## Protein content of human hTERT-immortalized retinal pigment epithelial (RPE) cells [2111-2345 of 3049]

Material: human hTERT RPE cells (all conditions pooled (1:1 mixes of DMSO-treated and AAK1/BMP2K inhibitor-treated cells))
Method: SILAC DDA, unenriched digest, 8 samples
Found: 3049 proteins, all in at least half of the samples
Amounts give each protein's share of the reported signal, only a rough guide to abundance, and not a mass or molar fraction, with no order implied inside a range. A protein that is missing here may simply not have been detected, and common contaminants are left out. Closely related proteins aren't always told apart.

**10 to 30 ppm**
AKT1 – RAC-alpha serine/threonine-protein kinase
APPL1 – DCC-interacting protein 13-alpha
ARFIP1 – Arfaptin-1
ATL2 – Atlastin-2
BEND3 – BEN domain-containing protein 3
BICD1 – Protein bicaudal D homolog 1
BPNT1 – 3'(2'),5'-bisphosphate nucleotidase 1
BROX – BRO1 domain-containing protein BROX
CDC42EP1 – Cdc42 effector protein 1
CLPP – ATP-dependent Clp protease proteolytic subunit, mitochondrial
CLPTM1 – Putative lipid scramblase CLPTM1
CLPX – ATP-dependent clpX-like chaperone, mitochondrial
CRIP2 – Cysteine-rich protein 2
DDX23 – Probable ATP-dependent RNA helicase DDX23
DGKA – Diacylglycerol kinase alpha
DHX29 – ATP-dependent RNA helicase DHX29
DIS3L2 – DIS3-like exonuclease 2
EBP – 3-beta-hydroxysteroid-Delta(8),Delta(7)-isomerase
EIF2B4 – Translation initiation factor eIF2B subunit delta
EIF4G3 – Eukaryotic translation initiation factor 4 gamma 3
EXOSC9 – Exosome complex component RRP45
FADS2 – Acyl-CoA 6-desaturase
FAM98B – Protein FAM98B
FLOT2 – Flotillin-2
FRYL – Protein furry homolog-like
FTH1 – Ferritin heavy chain
GALNT2 – Polypeptide N-acetylgalactosaminyltransferase 2
GEMIN5 – Gem-associated protein 5
GLB1 – Beta-galactosidase
GLRX5 – Glutaredoxin-related protein 5, mitochondrial
GUK1 – Guanylate kinase
HERC2 – E3 ubiquitin-protein ligase HERC2
HMGA2 – High mobility group protein HMGI-C
HMOX2 – Heme oxygenase 2
HSDL2 – Hydroxysteroid dehydrogenase-like protein 2
IK – Protein Red
ILVBL – 2-hydroxyacyl-CoA lyase 2
KCMF1 – E3 ubiquitin-protein ligase KCMF1
KLC2 – Kinesin light chain 2
LIG1 – DNA ligase 1
LRRK1 – Leucine-rich repeat serine/threonine-protein kinase 1
MEMO1 – Protein MEMO1
MPDU1 – Mannose-P-dolichol utilization defect 1 protein
MRPL21 – Large ribosomal subunit protein bL21m
MRPL37 – Large ribosomal subunit protein mL37
MRPS34 – Small ribosomal subunit protein mS34
MYO5A – Unconventional myosin-Va
NDUFA13 – NADH dehydrogenase [ubiquinone] 1 alpha subcomplex subunit 13
NDUFA2 – NADH dehydrogenase [ubiquinone] 1 alpha subcomplex subunit 2
NDUFS5 – NADH dehydrogenase [ubiquinone] iron-sulfur protein 5
NEK9 – Serine/threonine-protein kinase Nek9
NELFB – Negative elongation factor B
NENF – Neudesin
NIF3L1 – NIF3-like protein 1
NOB1 – RNA-binding protein NOB1
NOC3L – Nucleolar complex protein 3 homolog
NSDHL – Sterol-4-alpha-carboxylate 3-dehydrogenase, decarboxylating
NUDT1 – Oxidized purine nucleoside triphosphate hydrolase
NUP35 – Nucleoporin NUP35
NUP54 – Nucleoporin p54
OGFOD1 – Prolyl 3-hydroxylase OGFOD1
PEX19 – Peroxisomal biogenesis factor 19
POLR2E – DNA-directed RNA polymerases I, II, and III subunit RPABC1
PPAT – Amidophosphoribosyltransferase
PPP1R2 – Protein phosphatase inhibitor 2
PPP1R9B – Neurabin-2
PRP4K – Serine/threonine-protein kinase PRP4 homolog
PTBP3 – Polypyrimidine tract-binding protein 3
PTK2 – Focal adhesion kinase 1
QKI – KH domain-containing RNA-binding protein QKI
RAB13 – Ras-related protein Rab-13
RB1 – Retinoblastoma-associated protein
RBFOX1 – RNA binding protein fox-1 homolog 1
RBM10 – RNA-binding protein 10
RBM17 – Splicing factor 45
RBMS2 – RNA-binding motif, single-stranded-interacting protein 2
RGS10 – Regulator of G-protein signaling 10
SAR1B – Small COPII coat GTPase SAR1B
SART1 – U4/U6.U5 tri-snRNP-associated protein 1
SART3 – Spliceosome associated factor 3, U4/U6 recycling protein
SEPTIN8 – Septin-8
SMARCC2 – SWI/SNF complex subunit SMARCC2
SMARCE1 – SWI/SNF-related matrix-associated actin-dependent regulator of chromatin subfamily E member 1
SMNDC1 – Survival of motor neuron-related-splicing factor 30
SNTB2 – Beta-2-syntrophin
SNX2 – Sorting nexin-2
SORD – Sorbitol dehydrogenase
SPC25 – Kinetochore protein Spc25
SRXN1 – Sulfiredoxin-1
SYNE1 – Nesprin-1
TCOF1 – Treacle protein
THOC2 – THO complex subunit 2
TIA1 – Cytotoxic granule associated RNA binding protein TIA1
TIGAR – Fructose-2,6-bisphosphatase TIGAR
TOLLIP – Toll-interacting protein
TP53BP1 – TP53-binding protein 1
TRAPPC3 – Trafficking protein particle complex subunit 3
UFC1 – Ubiquitin-fold modifier-conjugating enzyme 1
UTP14A – U3 small nucleolar RNA-associated protein 14 homolog A
VPS4A – Vacuolar protein sorting-associated protein 4A

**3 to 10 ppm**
ABCD3 – ATP-binding cassette sub-family D member 3
ACOT2 – Acyl-coenzyme A thioesterase 2, mitochondrial
ACTN2 – Alpha-actinin-2
ADPRS – ADP-ribosylhydrolase ARH3
AFG2B – ATPase family gene 2 protein homolog B
ARMC9 – LisH domain-containing protein ARMC9
ASF1B – Histone chaperone ASF1B
ATP1B1 – Sodium/potassium-transporting ATPase subunit beta-1
ATP6V1D – V-type proton ATPase subunit D
CAMK2G – Calcium/calmodulin-dependent protein kinase type II subunit gamma
CCDC6 – Coiled-coil domain-containing protein 6
CCN2 – CCN family member 2
CD47 – Leukocyte surface antigen CD47
CD99 – CD99 antigen
CDK2 – Cyclin-dependent kinase 2
CDK5 – Cyclin-dependent kinase 5
CEBPZ – CCAAT/enhancer-binding protein zeta
CISD1 – CDGSH iron-sulfur domain-containing protein 1
CLASP1 – CLIP-associating protein 1
COL8A1 – Collagen alpha-1(VIII) chain
COPG2 – Coatomer subunit gamma-2
COX17 – Cytochrome c oxidase copper chaperone
CTNNBL1 – Beta-catenin-like protein 1
DCTN6 – Dynactin subunit 6
DDX54 – ATP-dependent RNA helicase DDX54
DNASE2 – Deoxyribonuclease-2-alpha
DPH5 – Diphthine methyl ester synthase
ENAH – Protein enabled homolog
EPS15L1 – Epidermal growth factor receptor substrate 15-like 1
EXOC4 – Exocyst complex component 4
FAF2 – FAS-associated factor 2
FAP – Prolyl endopeptidase FAP
FASTKD2 – FAST kinase domain-containing protein 2, mitochondrial
FBN1 – Fibrillin-1
FBXL20 – F-box/LRR-repeat protein 20
FHOD1 – FH1/FH2 domain-containing protein 1
GCSH – Glycine cleavage system H protein, mitochondrial
GID8 – Glucose-induced degradation protein 8 homolog
GIPC2 – PDZ domain-containing protein GIPC2
GIT1 – ARF GTPase-activating protein GIT1
GPX4 – Phospholipid hydroperoxide glutathione peroxidase GPX4
GRN – Progranulin
GSTM1 – Glutathione S-transferase Mu 1
GSTM2 – Glutathione S-transferase Mu 2
HSPA14 – Heat shock 70 kDa protein 14
HTRA2 – Serine protease HTRA2, mitochondrial
HTT – Huntingtin
IDH3G – Isocitrate dehydrogenase [NAD] subunit gamma, mitochondrial
INTS3 – Integrator complex subunit 3
IRF2BP2 – Interferon regulatory factor 2-binding protein 2
ITCH – E3 ubiquitin-protein ligase Itchy homolog
KPNA1 – Importin subunit alpha-5
KTI12 – Protein KTI12 homolog
LACTB2 – Endoribonuclease LACTB2
LAMTOR3 – Ragulator complex protein LAMTOR3
LYAR – Cell growth-regulating nucleolar protein
MAP1S – Microtubule-associated protein 1S
MAP4K4 – Mitogen-activated protein kinase kinase kinase kinase 4
MKI67 – Proliferation marker protein Ki-67
MOV10 – Helicase MOV-10
MPHOSPH10 – U3 small nucleolar ribonucleoprotein protein MPP10
MRPL14 – Large ribosomal subunit protein uL14m
MRPL24 – Large ribosomal subunit protein uL24m
MRPL46 – Large ribosomal subunit protein mL46
MRPL50 – Large ribosomal subunit protein mL50
MRPS9 – Small ribosomal subunit protein uS9m
MT-ND4 – NADH-ubiquinone oxidoreductase chain 4
MYO18A – Unconventional myosin-XVIIIa
MYO5C – Unconventional myosin-Vc
NCDN – Neurochondrin
NCKAP1L – Nck-associated protein 1-like
NCOA5 – Nuclear receptor coactivator 5
NDEL1 – Nuclear distribution protein nudE-like 1
NGDN – Neuroguidin
NIPSNAP1 – Protein NipSnap homolog 1
NUF2 – Kinetochore protein Nuf2
OTUD6B – Deubiquitinase OTUD6B
PAF1 – RNA polymerase II-associated factor 1 homolog
PCBD1 – Pterin-4-alpha-carbinolamine dehydratase
PCLAF – PCNA-associated factor
PDXDC1 – Pyridoxal-dependent decarboxylase domain-containing protein 1
PNO1 – RNA-binding protein PNO1
PPP2R5E – Serine/threonine-protein phosphatase 2A 56 kDa regulatory subunit epsilon isoform
PQBP1 – Polyglutamine-binding protein 1
PRPF6 – Pre-mRNA-processing factor 6
PTGES2 – Prostaglandin E synthase 2
PWP2 – Periodic tryptophan protein 2 homolog
PYGL – Glycogen phosphorylase, liver form
RAPGEF1 – Rap guanine nucleotide exchange factor 1
RBM12B – RNA-binding protein 12B
RBMS1 – RNA-binding motif, single-stranded-interacting protein 1
REEP5 – Receptor expression-enhancing protein 5
RILPL1 – RILP-like protein 1
RIPOR1 – Rho family-interacting cell polarization regulator 1
RNF126 – E3 ubiquitin-protein ligase RNF126
RWDD1 – RWD domain-containing protein 1
SCAF4 – SR-related and CTD-associated factor 4
SDF2L1 – Stromal cell-derived factor 2-like protein 1
SH2D4A – SH2 domain-containing protein 4A
SKIC3 – Superkiller complex protein 3
SLC16A1 – Monocarboxylate transporter 1
SLC25A10 – Mitochondrial dicarboxylate carrier
SLC25A13 – Electrogenic aspartate/glutamate antiporter SLC25A13, mitochondrial
SMAD3 – Mothers against decapentaplegic homolog 3
SMCHD1 – Structural maintenance of chromosomes flexible hinge domain-containing protein 1
STAG2 – Cohesin subunit SA-2
STC2 – Stanniocalcin-2
STRN3 – Striatin-3
STUB1 – E3 ubiquitin-protein ligase CHIP
SYMPK – Symplekin
TACC3 – Transforming acidic coiled-coil-containing protein 3
TASOR2 – Protein TASOR 2
TBC1D23 – TBC1 domain family member 23
TCF25 – Ribosome quality control complex subunit TCF25
TIMM8A – Mitochondrial import inner membrane translocase subunit Tim8 A
TMCO1 – Calcium load-activated calcium channel
TMED5 – Transmembrane emp24 domain-containing protein 5
TMEM106B – Transmembrane protein 106B
TOMM6 – Mitochondrial import receptor subunit TOM6 homolog
TOP1 – DNA topoisomerase 1
TOR1AIP2 – Torsin-1A-interacting protein 2
TOR4A – Torsin-4A
TP53I3 – Quinone oxidoreductase PIG3
UBA5 – Ubiquitin-like modifier-activating enzyme 5
UBAP2 – Ubiquitin-associated protein 2
UBE2O – (E3-independent) E2 ubiquitin-conjugating enzyme
UBE2S – Ubiquitin-conjugating enzyme E2 S
UBQLN4 – Ubiquilin-4
UBTF – Nucleolar transcription factor 1
UTP15 – U3 small nucleolar RNA-associated protein 15 homolog
UTRN – Utrophin
VPS35L – VPS35 endosomal protein-sorting factor-like
VPS37B – Vacuolar protein sorting-associated protein 37B
VPS45 – Vacuolar protein sorting-associated protein 45
WDHD1 – WD repeat and HMG-box DNA-binding protein 1